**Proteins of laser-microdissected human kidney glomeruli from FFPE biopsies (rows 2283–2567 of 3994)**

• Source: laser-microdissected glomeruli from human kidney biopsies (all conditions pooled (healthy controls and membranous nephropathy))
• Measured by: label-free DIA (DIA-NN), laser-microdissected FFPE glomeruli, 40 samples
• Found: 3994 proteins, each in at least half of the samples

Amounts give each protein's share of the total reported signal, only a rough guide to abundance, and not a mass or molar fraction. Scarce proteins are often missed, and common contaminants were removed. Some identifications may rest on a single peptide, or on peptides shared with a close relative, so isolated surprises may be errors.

Protein dpy-30 homolog (DPY30): 0.0024 ppm, seen in 31 of 40; Peroxisomal acyl-coenzyme A oxidase 1 (ACOX1): 0.0024 ppm, seen in 34 of 40; Liprin-alpha-1 (PPFIA1): 0.0024 ppm, seen in 29 of 40; Integral membrane protein 2B (ITM2B): 0.0024 ppm; 1-phosphatidylinositol 4,5-bisphosphate phosphodiesterase beta-3 (PLCB3): 0.0024 ppm, seen in 39 of 40; Striatin (STRN): 0.0024 ppm, seen in 38 of 40; NAD kinase 2, mitochondrial (NADK2): 0.0024 ppm, seen in 35 of 40; Probable phospholipid-transporting ATPase IIA (ATP9A): 0.0024 ppm, seen in 29 of 40.
Hepatocyte growth factor-regulated tyrosine kinase substrate (HGS): 0.0024 ppm, seen in 38 of 40; Cysteine-rich and transmembrane domain-containing protein 1 (CYSTM1): 0.0024 ppm, seen in 35 of 40; CTP synthase 2 (CTPS2): 0.0024 ppm, seen in 30 of 40; Aldehyde dehydrogenase family 16 member A1 (ALDH16A1): 0.0024 ppm; Uroporphyrinogen decarboxylase (UROD): 0.0024 ppm; E3 ubiquitin-protein ligase HECTD1 (HECTD1): 0.0024 ppm, seen in 30 of 40; 5-oxoprolinase (OPLAH): 0.0024 ppm; Low molecular weight phosphotyrosine protein phosphatase (ACP1): 0.0024 ppm.
DNA ligase 3 (LIG3): 0.0024 ppm, seen in 27 of 40; Protein disulfide-isomerase A5 (PDIA5): 0.0024 ppm, seen in 38 of 40; Sepiapterin reductase (SPR): 0.0024 ppm, seen in 39 of 40; Piezo-type mechanosensitive ion channel component 1 (PIEZO1): 0.0024 ppm, seen in 39 of 40; Aldehyde dehydrogenase family 3 member B1 (ALDH3B1): 0.0023 ppm, seen in 29 of 40; Lysosomal protective protein (CTSA): 0.0023 ppm, seen in 39 of 40; RNA polymerase-associated protein RTF1 homolog (RTF1): 0.0023 ppm, seen in 27 of 40; IGHV1OR15-1: 0.0023 ppm, seen in 24 of 40.
Phytanoyl-CoA dioxygenase, peroxisomal (PHYH): 0.0023 ppm, seen in 28 of 40; Transmembrane glycoprotein NMB (GPNMB): 0.0023 ppm, seen in 30 of 40; Nuclear pore complex protein Nup214 (NUP214): 0.0023 ppm, seen in 28 of 40; Extracellular superoxide dismutase [Cu-Zn] (SOD3): 0.0023 ppm, seen in 37 of 40; Hemoglobin subunit alpha (HBA1): 0.0023 ppm, seen in 25 of 40; Prostacyclin synthase (PTGIS): 0.0023 ppm, seen in 34 of 40; TBC1 domain family member 13 (TBC1D13): 0.0023 ppm, seen in 37 of 40; Phosphatidylinositol 4-kinase type 2-alpha (PI4K2A): 0.0023 ppm, seen in 38 of 40.
Protein odr-4 homolog (ODR4): 0.0023 ppm, seen in 31 of 40; KH domain-containing, RNA-binding, signal transduction-associated protein 3 (KHDRBS3): 0.0023 ppm, seen in 30 of 40; Corrinoid adenosyltransferase MMAB (MMAB): 0.0023 ppm, seen in 32 of 40; Sorting nexin-30 (SNX30): 0.0023 ppm, seen in 35 of 40; Chromobox protein homolog 1 (CBX1): 0.0023 ppm, seen in 26 of 40; Formin-2 (FMN2): 0.0023 ppm, seen in 25 of 40; Regulatory-associated protein of mTOR (RPTOR): 0.0023 ppm, seen in 32 of 40; Heme-binding protein 2 (HEBP2): 0.0023 ppm, seen in 37 of 40.
General transcription factor II-I (GTF2I): 0.0023 ppm, seen in 38 of 40; Nuclear pore complex protein Nup160 (NUP160): 0.0023 ppm, seen in 34 of 40; PDZ and LIM domain protein 4 (PDLIM4): 0.0023 ppm, seen in 37 of 40; Metalloproteinase inhibitor 1 (TIMP1): 0.0023 ppm, seen in 31 of 40; Ubiquitin-like protein ISG15 (ISG15): 0.0023 ppm, seen in 34 of 40; Glycogen synthase kinase-3 beta (GSK3B): 0.0023 ppm, seen in 37 of 40; F-box only protein 3 (FBXO3): 0.0023 ppm, seen in 26 of 40; Alpha-centractin (ACTR1A): 0.0023 ppm.
Organic anion transporter 3 (SLC22A8): 0.0023 ppm, seen in 27 of 40; FACT complex subunit SSRP1 (SSRP1): 0.0023 ppm, seen in 39 of 40; Ankyrin-1 (ANK1): 0.0023 ppm, seen in 26 of 40; Transforming growth factor beta receptor type 3 (TGFBR3): 0.0023 ppm, seen in 32 of 40; Protein S100-A16 (S100A16): 0.0023 ppm, seen in 37 of 40; 7-dehydrocholesterol reductase (DHCR7): 0.0023 ppm, seen in 36 of 40; Arylsulfatase B (ARSB): 0.0023 ppm, seen in 34 of 40; Armadillo repeat-containing X-linked protein 3 (ARMCX3): 0.0023 ppm, seen in 29 of 40.
Nucleoporin SEH1 (SEH1L): 0.0023 ppm, seen in 36 of 40; Mitofusin-2 (MFN2): 0.0023 ppm, seen in 33 of 40; Coagulation factor XIII A chain (F13A1): 0.0023 ppm, seen in 37 of 40; Protoporphyrinogen oxidase (PPOX): 0.0023 ppm, seen in 32 of 40; Brain acid soluble protein 1 (BASP1): 0.0023 ppm, seen in 35 of 40; Cytochrome b-c1 complex subunit 8 (UQCRQ): 0.0023 ppm, seen in 31 of 40; N-terminal kinase-like protein (SCYL1): 0.0023 ppm, seen in 30 of 40; U6 snRNA-associated Sm-like protein LSm2 (LSM2): 0.0023 ppm, seen in 36 of 40.
SCRIB: 0.0023 ppm, seen in 38 of 40; Armadillo repeat-containing protein 10 (ARMC10): 0.0023 ppm, seen in 25 of 40; Membrane cofactor protein (CD46): 0.0023 ppm, seen in 38 of 40; AP-2 complex subunit sigma (AP2S1): 0.0023 ppm, seen in 38 of 40; Glutamate--cysteine ligase regulatory subunit (GCLM): 0.0023 ppm, seen in 31 of 40; Large ribosomal subunit protein uL10 (RPLP0): 0.0023 ppm, seen in 30 of 40; Dystrophin (DMD): 0.0023 ppm, seen in 34 of 40; Ladinin-1 (LAD1): 0.0023 ppm, seen in 34 of 40.
N-acyl-aromatic-L-amino acid amidohydrolase (carboxylate-forming) (ACY3): 0.0023 ppm, seen in 33 of 40; ADP-ribosylation factor-like protein 2 (ARL2): 0.0023 ppm, seen in 36 of 40; NADH dehydrogenase [ubiquinone] iron-sulfur protein 4, mitochondrial (NDUFS4): 0.0023 ppm, seen in 32 of 40; Mechanosensitive cation channel TMEM63A (TMEM63A): 0.0023 ppm, seen in 35 of 40; Pleckstrin homology domain-containing family O member 2 (PLEKHO2): 0.0023 ppm, seen in 36 of 40; Antigen peptide transporter 2 (TAP2): 0.0023 ppm; Selenoprotein S (SELENOS): 0.0023 ppm, seen in 29 of 40; START domain-containing protein 10 (STARD10): 0.0023 ppm, seen in 28 of 40.
Gamma-synuclein (SNCG): 0.0023 ppm, seen in 29 of 40; Cell cycle control protein 50A (TMEM30A): 0.0023 ppm, seen in 37 of 40; E3 ubiquitin/ISG15 ligase TRIM25 (TRIM25): 0.0023 ppm, seen in 37 of 40; Cdc42 effector protein 1 (CDC42EP1): 0.0023 ppm, seen in 34 of 40; Malectin (MLEC): 0.0023 ppm, seen in 36 of 40; Glycogen phosphorylase, muscle form (PYGM): 0.0023 ppm, seen in 31 of 40; DEP domain-containing mTOR-interacting protein (DEPTOR): 0.0023 ppm, seen in 28 of 40; Endosialin (CD248): 0.0023 ppm, seen in 36 of 40.
Y-box-binding protein 3 (YBX3): 0.0023 ppm, seen in 37 of 40; Catenin alpha-1 (CTNNA1): 0.0023 ppm; NudC domain-containing protein 1 (NUDCD1): 0.0023 ppm, seen in 35 of 40; Complement decay-accelerating factor (CD55): 0.0023 ppm, seen in 39 of 40; Acyl-coenzyme A thioesterase 2, mitochondrial (ACOT2): 0.0023 ppm, seen in 27 of 40; Eukaryotic translation initiation factor 3 subunit E (EIF3E): 0.0023 ppm; Cytosolic purine 5'-nucleotidase (NT5C2): 0.0023 ppm; DNA topoisomerase 2-beta (TOP2B): 0.0023 ppm, seen in 38 of 40.
Anthrax toxin receptor 2 (ANTXR2): 0.0023 ppm, seen in 27 of 40; Small COPII coat GTPase SAR1B (SAR1B): 0.0023 ppm, seen in 36 of 40; GPI-anchor transamidase component PIGS (PIGS): 0.0023 ppm, seen in 28 of 40; Carboxypeptidase M (CPM): 0.0023 ppm, seen in 37 of 40; 2-5A-dependent ribonuclease (RNASEL): 0.0023 ppm, seen in 27 of 40; Lysophosphatidylcholine acyltransferase 2 (LPCAT2): 0.0023 ppm, seen in 28 of 40; Alpha-mannosidase 2 (MAN2A1): 0.0023 ppm, seen in 32 of 40; Long-chain fatty acid transport protein 3 (SLC27A3): 0.0023 ppm, seen in 37 of 40.
Reticulocalbin-1 (RCN1): 0.0023 ppm, seen in 38 of 40; 3-oxoacyl-[acyl-carrier-protein] reductase (CBR4): 0.0023 ppm, seen in 36 of 40; Hexokinase HKDC1 (HKDC1): 0.0023 ppm, seen in 32 of 40; Protein transport protein Sec23B (SEC23B): 0.0023 ppm; [Pyruvate dehydrogenase (acetyl-transferring)] kinase isozyme 2, mitochondrial (PDK2): 0.0023 ppm, seen in 32 of 40; Calumenin (CALU): 0.0023 ppm, seen in 39 of 40; Prolyl 3-hydroxylase 1 (P3H1): 0.0023 ppm, seen in 34 of 40; Bifunctional 3'-phosphoadenosine 5'-phosphosulfate synthase 1 (PAPSS1): 0.0023 ppm, seen in 35 of 40.
2-oxoglutarate dehydrogenase-like, mitochondrial (OGDHL): 0.0023 ppm, seen in 29 of 40; Probable D-lactate dehydrogenase, mitochondrial (LDHD): 0.0023 ppm, seen in 29 of 40; Signal peptidase complex subunit 2 (SPCS2): 0.0023 ppm, seen in 34 of 40; Rho guanine nucleotide exchange factor 15 (ARHGEF15): 0.0023 ppm, seen in 28 of 40; Programmed cell death protein 4 (PDCD4): 0.0023 ppm, seen in 38 of 40; ER membrane protein complex subunit 5 (MMGT1): 0.0023 ppm, seen in 31 of 40; Mitochondrial antiviral-signaling protein (MAVS): 0.0023 ppm; Conserved oligomeric Golgi complex subunit 7 (COG7): 0.0023 ppm, seen in 26 of 40.
Signal transducing adapter molecule 2 (STAM2): 0.0023 ppm, seen in 26 of 40; Nucleoporin NUP35 (NUP35): 0.0023 ppm, seen in 30 of 40; Mitochondrial potassium channel ATP-binding subunit (ABCB8): 0.0023 ppm, seen in 28 of 40; Plasma membrane calcium-transporting ATPase 4 (ATP2B4): 0.0023 ppm, seen in 39 of 40; Saccharopine dehydrogenase-like oxidoreductase (SCCPDH): 0.0023 ppm; Tyrosine-protein phosphatase non-receptor type 9 (PTPN9): 0.0023 ppm, seen in 32 of 40; CD109 antigen (CD109): 0.0023 ppm, seen in 39 of 40; SUMO-activating enzyme subunit 2 (UBA2): 0.0022 ppm, seen in 38 of 40.
Calpastatin (CAST): 0.0022 ppm, seen in 38 of 40; Coiled-coil domain-containing protein 6 (CCDC6): 0.0022 ppm, seen in 38 of 40; Poliovirus receptor (PVR): 0.0022 ppm, seen in 28 of 40; Ras-related protein Rap-2c (RAP2C): 0.0022 ppm, seen in 28 of 40; Synaptobrevin homolog YKT6 (YKT6): 0.0022 ppm, seen in 33 of 40; Alpha-1-syntrophin (SNTA1): 0.0022 ppm, seen in 30 of 40; Unconventional myosin-If (MYO1F): 0.0022 ppm, seen in 30 of 40; Pre-B-cell leukemia transcription factor-interacting protein 1 (PBXIP1): 0.0022 ppm, seen in 39 of 40.
Transcription factor BTF3 (BTF3): 0.0022 ppm, seen in 26 of 40; Activating signal cointegrator 1 complex subunit 3 (ASCC3): 0.0022 ppm, seen in 35 of 40; Prostaglandin E synthase 2 (PTGES2): 0.0022 ppm, seen in 33 of 40; COMM domain-containing protein 7 (COMMD7): 0.0022 ppm, seen in 35 of 40; Histidine--tRNA ligase, cytoplasmic (HARS1): 0.0022 ppm; Fatty-acid amide hydrolase 1 (FAAH): 0.0022 ppm, seen in 27 of 40; cGMP-dependent protein kinase 1 (PRKG1): 0.0022 ppm, seen in 39 of 40; Rab-like protein 3 (RABL3): 0.0022 ppm, seen in 31 of 40.
Napsin-A (NAPSA): 0.0022 ppm, seen in 30 of 40; Asporin (ASPN): 0.0022 ppm, seen in 34 of 40; WD repeat-containing protein 48 (WDR48): 0.0022 ppm, seen in 25 of 40; Ral GTPase-activating protein subunit beta (RALGAPB): 0.0022 ppm, seen in 38 of 40; CUX1: 0.0022 ppm, seen in 28 of 40; Rab-like protein 6 (RABL6): 0.0022 ppm, seen in 38 of 40; Enolase-phosphatase E1 (ENOPH1): 0.0022 ppm, seen in 38 of 40; Sorting nexin-7 (SNX7): 0.0022 ppm, seen in 28 of 40.
Dematin (DMTN): 0.0022 ppm, seen in 34 of 40; [F-actin]-monooxygenase MICAL3 (MICAL3): 0.0022 ppm, seen in 24 of 40; Ubiquilin-1 (UBQLN1): 0.0022 ppm, seen in 26 of 40; Paladin (PALD1): 0.0022 ppm, seen in 38 of 40; Peptidyl-prolyl cis-trans isomerase-like 1 (PPIL1): 0.0022 ppm, seen in 37 of 40; Arf-GAP with GTPase, ANK repeat and PH domain-containing protein 3 (AGAP3): 0.0022 ppm, seen in 29 of 40; DNA topoisomerase 1 (TOP1): 0.0022 ppm, seen in 36 of 40; 26S proteasome non-ATPase regulatory subunit 10 (PSMD10): 0.0022 ppm, seen in 29 of 40.
FYVE, RhoGEF and PH domain-containing protein 4 (FGD4): 0.0022 ppm, seen in 29 of 40; UDP-N-acetylglucosamine--peptide N-acetylglucosaminyltransferase 110 kDa subunit (OGT): 0.0022 ppm, seen in 27 of 40; Vesicle transport through interaction with t-SNAREs homolog 1A (VTI1A): 0.0022 ppm, seen in 38 of 40; Jupiter microtubule associated homolog 2 (JPT2): 0.0022 ppm, seen in 29 of 40; Cell adhesion molecule 4 (CADM4): 0.0022 ppm, seen in 29 of 40; Lanosterol 14-alpha demethylase (CYP51A1): 0.0022 ppm, seen in 27 of 40; Maspardin (SPG21): 0.0022 ppm, seen in 27 of 40; Transmembrane protein 266 (TMEM266): 0.0022 ppm, seen in 31 of 40.
Carboxypeptidase D (CPD): 0.0022 ppm, seen in 38 of 40; Vacuolar protein sorting-associated protein 16 homolog (VPS16): 0.0022 ppm, seen in 38 of 40; Bis(5'-adenosyl)-triphosphatase (FHIT): 0.0022 ppm, seen in 33 of 40; TGF-beta receptor type-2 (TGFBR2): 0.0022 ppm, seen in 29 of 40; Caprin-1 (CAPRIN1): 0.0022 ppm, seen in 38 of 40; Acyl-coenzyme A thioesterase 9, mitochondrial (ACOT9): 0.0022 ppm; Small ribosomal subunit protein mS29 (DAP3): 0.0022 ppm, seen in 36 of 40; RNA-binding protein FXR1 (FXR1): 0.0022 ppm, seen in 38 of 40.
Cullin-1 (CUL1): 0.0022 ppm, seen in 31 of 40; Huntingtin (HTT): 0.0022 ppm, seen in 35 of 40; Non-secretory ribonuclease (RNASE2): 0.0022 ppm, seen in 28 of 40; NADH dehydrogenase [ubiquinone] 1 alpha subcomplex assembly factor 3 (NDUFAF3): 0.0022 ppm, seen in 32 of 40; Prefoldin subunit 5 (PFDN5): 0.0022 ppm, seen in 34 of 40; Conserved oligomeric Golgi complex subunit 6 (COG6): 0.0022 ppm, seen in 29 of 40; Epsin-2 (EPN2): 0.0022 ppm, seen in 34 of 40; Phosphatidylinositol-3,5-bisphosphate 3-phosphatase MTMR2 (MTMR2): 0.0022 ppm, seen in 38 of 40.
Elongin-C (ELOC): 0.0022 ppm, seen in 39 of 40; Non-histone chromosomal protein HMG-14 (HMGN1): 0.0022 ppm, seen in 33 of 40; BPI fold-containing family A member 1 (BPIFA1): 0.0022 ppm, seen in 32 of 40; Nicotinamide/nicotinic acid mononucleotide adenylyltransferase 1 (NMNAT1): 0.0022 ppm, seen in 32 of 40; Replication protein A 14 kDa subunit (RPA3): 0.0022 ppm; Large ribosomal subunit protein mL62 (MRPL58): 0.0022 ppm, seen in 34 of 40; ADP-ribosylation factor-like protein 6-interacting protein 6 (ARL6IP6): 0.0022 ppm, seen in 37 of 40; Leucine-rich repeat-containing protein 57 (LRRC57): 0.0022 ppm, seen in 31 of 40.
Protein S100-P (S100P): 0.0022 ppm, seen in 34 of 40; Serine palmitoyltransferase 2 (SPTLC2): 0.0022 ppm, seen in 28 of 40; Interferon-induced GTP-binding protein Mx1 (MX1): 0.0022 ppm, seen in 29 of 40; Enhancer of rudimentary homolog (ERH): 0.0022 ppm, seen in 33 of 40; E3 ubiquitin-protein ligase TRIM21 (TRIM21): 0.0022 ppm, seen in 37 of 40; Prostamide/prostaglandin F synthase (PRXL2B): 0.0022 ppm, seen in 28 of 40; ADP-ribosylhydrolase ARH3 (ADPRS): 0.0022 ppm, seen in 38 of 40; Thymidylate kinase (DTYMK): 0.0022 ppm, seen in 37 of 40.
D-glutamate cyclase, mitochondrial (DGLUCY): 0.0022 ppm, seen in 31 of 40; RNA-binding protein with serine-rich domain 1 (RNPS1): 0.0022 ppm, seen in 32 of 40; ATP-dependent RNA helicase DDX42 (DDX42): 0.0022 ppm, seen in 39 of 40; High mobility group nucleosome-binding domain-containing protein 5 (HMGN5): 0.0022 ppm, seen in 28 of 40; RUN and FYVE domain-containing protein 2 (RUFY2): 0.0022 ppm, seen in 28 of 40; Vitamin K-dependent protein S (PROS1): 0.0022 ppm, seen in 27 of 40; Histone-binding protein RBBP7 (RBBP7): 0.0022 ppm, seen in 32 of 40; Armadillo repeat-containing protein 8 (ARMC8): 0.0022 ppm, seen in 38 of 40.
TBC1 domain family member 22A (TBC1D22A): 0.0022 ppm, seen in 26 of 40; Pre-mRNA-processing factor 6 (PRPF6): 0.0022 ppm, seen in 38 of 40; Small ribosomal subunit protein eS27 (RPS27): 0.0022 ppm, seen in 37 of 40; CD166 antigen (ALCAM): 0.0022 ppm, seen in 32 of 40; E3 ubiquitin-protein ligase RNF31 (RNF31): 0.0022 ppm, seen in 29 of 40; Arrestin-C (ARR3): 0.0022 ppm, seen in 32 of 40; Charged multivesicular body protein 2b (CHMP2B): 0.0022 ppm, seen in 32 of 40; Mitochondrial-processing peptidase subunit beta (PMPCB): 0.0022 ppm.
Ras-related C3 botulinum toxin substrate 1 (RAC1): 0.0022 ppm, seen in 34 of 40; Rho GTPase-activating protein 17 (ARHGAP17): 0.0022 ppm, seen in 33 of 40; Peroxisomal targeting signal 1 receptor (PEX5): 0.0022 ppm, seen in 28 of 40; Rho guanine nucleotide exchange factor 18 (ARHGEF18): 0.0022 ppm, seen in 29 of 40; Exportin-5 (XPO5): 0.0022 ppm, seen in 34 of 40; Iron-sulfur cluster assembly factor IBA57, mitochondrial (IBA57): 0.0022 ppm, seen in 31 of 40; Developmentally-regulated GTP-binding protein 1 (DRG1): 0.0022 ppm, seen in 38 of 40; Receptor-type tyrosine-protein phosphatase C (PTPRC): 0.0022 ppm, seen in 28 of 40.
Elongation factor-like GTPase 1 (EFL1): 0.0022 ppm, seen in 32 of 40; Helicase MOV-10 (MOV10): 0.0022 ppm, seen in 30 of 40; Protein adenylyltransferase SelO, mitochondrial (SELENOO): 0.0022 ppm, seen in 33 of 40; Retinal rod rhodopsin-sensitive cGMP 3',5'-cyclic phosphodiesterase subunit delta (PDE6D): 0.0022 ppm, seen in 30 of 40; Mitochondrial chaperone BCS1 (BCS1L): 0.0022 ppm, seen in 36 of 40; Tubulin-specific chaperone D (TBCD): 0.0022 ppm; Talin-2 (TLN2): 0.0022 ppm, seen in 32 of 40; Serine/threonine-protein kinase MARK2 (MARK2): 0.0021 ppm, seen in 28 of 40.
Large ribosomal subunit protein uL29m (MRPL47): 0.0021 ppm, seen in 37 of 40; Protein O-glucosyltransferase 1 (POGLUT1): 0.0021 ppm, seen in 30 of 40; Cullin-4A (CUL4A): 0.0021 ppm, seen in 30 of 40; Dehydrogenase/reductase SDR family member 4 (DHRS4): 0.0021 ppm, seen in 30 of 40; 1-acyl-sn-glycerol-3-phosphate acyltransferase gamma (AGPAT3): 0.0021 ppm, seen in 31 of 40; Nuclear pore complex protein Nup98-Nup96 (NUP98): 0.0021 ppm, seen in 37 of 40; Protein canopy homolog 2 (CNPY2): 0.0021 ppm, seen in 39 of 40; Haloacid dehalogenase-like hydrolase domain-containing protein 2 (HDHD2): 0.0021 ppm, seen in 32 of 40.
Receptor-type tyrosine-protein phosphatase delta (PTPRD): 0.0021 ppm, seen in 27 of 40; N-terminal EF-hand calcium-binding protein 1 (NECAB1): 0.0021 ppm, seen in 24 of 40; Sterol-4-alpha-carboxylate 3-dehydrogenase, decarboxylating (NSDHL): 0.0021 ppm, seen in 32 of 40; Cell division cycle 5-like protein (CDC5L): 0.0021 ppm, seen in 29 of 40; Kynurenine--oxoglutarate transaminase 1 (KYAT1): 0.0021 ppm, seen in 29 of 40; Ankyrin repeat domain-containing protein SOWAHC (SOWAHC): 0.0021 ppm, seen in 26 of 40; Protein BRICK1 (BRK1): 0.0021 ppm, seen in 23 of 40; WW domain-binding protein 2 (WBP2): 0.0021 ppm, seen in 35 of 40.
Serine dehydratase-like (SDSL): 0.0021 ppm, seen in 34 of 40; Structural maintenance of chromosomes protein 1A (SMC1A): 0.0021 ppm; Adenylosuccinate lyase (ADSL): 0.0021 ppm, seen in 34 of 40; Nucleolar protein 6 (NOL6): 0.0021 ppm, seen in 29 of 40; Ubiquitin-like modifier-activating enzyme 6 (UBA6): 0.0021 ppm, seen in 36 of 40; Protein S100-A2 (S100A2): 0.0021 ppm, seen in 26 of 40; MTOR-associated protein MEAK7 (MEAK7): 0.0021 ppm, seen in 26 of 40; Calcium homeostasis endoplasmic reticulum protein (CHERP): 0.0021 ppm, seen in 30 of 40.
Intermembrane lipid transfer protein VPS13C (VPS13C): 0.0021 ppm, seen in 39 of 40; c-Myc-binding protein (MYCBP): 0.0021 ppm, seen in 28 of 40; Striatin-4 (STRN4): 0.0021 ppm, seen in 26 of 40; Rho guanine nucleotide exchange factor 7 (ARHGEF7): 0.0021 ppm, seen in 33 of 40; Bcl-2-like protein 1 (BCL2L1): 0.0021 ppm, seen in 30 of 40; Protein VAC14 homolog (VAC14): 0.0021 ppm, seen in 38 of 40; 5'-AMP-activated protein kinase catalytic subunit alpha-2 (PRKAA2): 0.0021 ppm, seen in 31 of 40; Dipeptidyl peptidase 3 (DPP3): 0.0021 ppm.
ADP-ribosylation factor-like protein 3 (ARL3): 0.0021 ppm, seen in 38 of 40; Gasdermin-D (GSDMD): 0.0021 ppm, seen in 26 of 40; D-beta-hydroxybutyrate dehydrogenase, mitochondrial (BDH1): 0.0021 ppm, seen in 25 of 40; Receptor-type tyrosine-protein phosphatase alpha (PTPRA): 0.0021 ppm, seen in 39 of 40; Protein kinase C and casein kinase substrate in neurons protein 3 (PACSIN3): 0.0021 ppm, seen in 30 of 40; U4/U6 small nuclear ribonucleoprotein Prp31 (PRPF31): 0.0021 ppm, seen in 35 of 40; Exocyst complex component 6B (EXOC6B): 0.0021 ppm, seen in 34 of 40; Trafficking protein particle complex subunit 9 (TRAPPC9): 0.0021 ppm, seen in 33 of 40.
Serine/threonine-protein kinase MRCK beta (CDC42BPB): 0.0021 ppm; N-alpha-acetyltransferase 50 (NAA50): 0.0021 ppm, seen in 28 of 40; Delta(14)-sterol reductase TM7SF2 (TM7SF2): 0.0021 ppm, seen in 35 of 40; Migration and invasion enhancer 1 (MIEN1): 0.0021 ppm, seen in 38 of 40; Acyl-coenzyme A synthetase ACSM3, mitochondrial (ACSM3): 0.0021 ppm, seen in 29 of 40; Plexin-B1 (PLXNB1): 0.0021 ppm, seen in 29 of 40; Leucine-rich repeat flightless-interacting protein 2 (LRRFIP2): 0.0021 ppm, seen in 33 of 40; Metaxin-2 (MTX2): 0.0021 ppm, seen in 27 of 40.
Thromboxane-A synthase (TBXAS1): 0.0021 ppm, seen in 35 of 40; Adiponectin (ADIPOQ): 0.0021 ppm, seen in 35 of 40; Ras-related protein Rab-5B (RAB5B): 0.0021 ppm; Branched-chain alpha-ketoacid dehydrogenase kinase (BCKDK): 0.0021 ppm, seen in 34 of 40; Cytochrome b-c1 complex subunit 9 (UQCR10): 0.0021 ppm, seen in 33 of 40.